== PDK2 (Protein-serine/threonine kinase) in Bos taurus ==

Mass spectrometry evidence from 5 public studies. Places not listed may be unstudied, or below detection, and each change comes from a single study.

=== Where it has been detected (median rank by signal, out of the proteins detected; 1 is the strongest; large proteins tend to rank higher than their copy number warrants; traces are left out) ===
• kidney; no. 1200 of 5200 (1 study)
• sperm; no. 1400 of 2500 (1 study)
• arcuate nucleus; no. 2100 of 4300 (1 study)
• myoblasts; no. 3200 of 4800 (1 study)

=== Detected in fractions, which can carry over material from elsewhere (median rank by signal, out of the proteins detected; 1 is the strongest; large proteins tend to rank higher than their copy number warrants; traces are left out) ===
• heart, mitochondria; no. 760 of 3500 (1 study)